Title: DBNL (Drebrin like), Chlorocebus sabaeus

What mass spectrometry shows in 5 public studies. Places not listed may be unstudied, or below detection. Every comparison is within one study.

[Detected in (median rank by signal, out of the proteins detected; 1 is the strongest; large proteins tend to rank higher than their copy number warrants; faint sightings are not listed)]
• Vero E6 cells	rank 350 of 5100 (2 studies, 170 to 540)
• Vero E6 cells (Chlorocebus sabaeus with Severe acute respiratory syndrome coronavirus 2)	rank 480 of 4300 (4 studies, 160 to 550)
• COS-7 cells	rank 1800 of 7900 (1 study)